**Bm10410 Bm10410, Brugia malayi**

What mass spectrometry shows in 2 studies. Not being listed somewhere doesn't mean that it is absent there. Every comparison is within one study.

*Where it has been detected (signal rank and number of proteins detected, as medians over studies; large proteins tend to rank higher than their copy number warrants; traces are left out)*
adult female worm (Brugia malayi with Wolbachia endosymbiont of Brugia malayi); no. 140 of 670 (1 study)

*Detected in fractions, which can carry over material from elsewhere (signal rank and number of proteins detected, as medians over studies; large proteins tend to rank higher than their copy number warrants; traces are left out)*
adult worm surface, surface-released proteins (Brugia malayi with Wolbachia endosymbiont of Brugia malayi); no. 12 of 280 (1 study)
adult female worm, membranes (Brugia malayi with Wolbachia endosymbiont of Brugia malayi); no. 82 of 630 (1 study)